Title: Rattus norvegicus Aquaporin-4 (Aqp4)

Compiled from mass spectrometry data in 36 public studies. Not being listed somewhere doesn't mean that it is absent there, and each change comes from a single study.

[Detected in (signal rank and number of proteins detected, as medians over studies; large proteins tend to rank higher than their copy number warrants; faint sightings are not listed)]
  spinal cord — rank 220 of 5500 (4 studies, 190 to 690)
  cerebellar white matter — rank 240 of 4900 (1 study)
  cerebellum molecular layer — rank 380 of 5100 (1 study)
  medial amygdala — rank 450 of 4500 (1 study)
  neocortex — rank 440 of 3300 (1 study)
  spinal dorsal horn — rank 370 of 1700 (1 study)
  brain — rank 500 of 2800 (7 studies, 180 to 1400)
  hippocampus — rank 610 of 4200 (10 studies, middle half 420 to 1200)
  medial prefrontal cortex — rank 820 of 4500 (1 study)
  nucleus accumbens — rank 1000 of 5900 (2 studies)
  trigeminal ganglion — rank 970 of 4800 (1 study)
  frontal cortex — rank 1200 of 5800 (2 studies, 780 to 1600)
  retina — rank 430 of 690 (1 study)
  lateral septum — rank 1100 of 3800 (1 study)
  cortical neurons — rank 2000 of 4700 (1 study)
  neurointermediate lobe of pituitary — rank 4700 of 7400 (2 studies, 4600 to 4700)

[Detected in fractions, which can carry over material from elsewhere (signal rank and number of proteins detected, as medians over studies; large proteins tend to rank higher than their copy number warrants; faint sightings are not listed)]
  striatum, membranes — rank 360 of 2400 (1 study)
  frontal cortex, synaptosomes — rank 940 of 6700 (1 study)
  hippocampus, synaptosomes — rank 540 of 2100 (1 study)
  hippocampus, synaptoneurosomes — rank 1000 of 3800 (1 study)

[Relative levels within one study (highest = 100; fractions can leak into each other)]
  brain 100, kidney 1

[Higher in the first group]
  NHE6 knockout vs wild type [hippocampus of 8.5-month-old male rats]: 1.7x (n=7)
  cryoapplication spinal cord injury site vs intact (15 h) [spinal cord of adult Sprague-Dawley rats]: 1.6x (n=2)

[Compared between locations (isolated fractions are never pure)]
  brain vs liver [Rattus norvegicus]: quantified only in brain (n=3)
  liver vs brain [Rattus norvegicus]: quantified only in brain (n=8, technical repeats)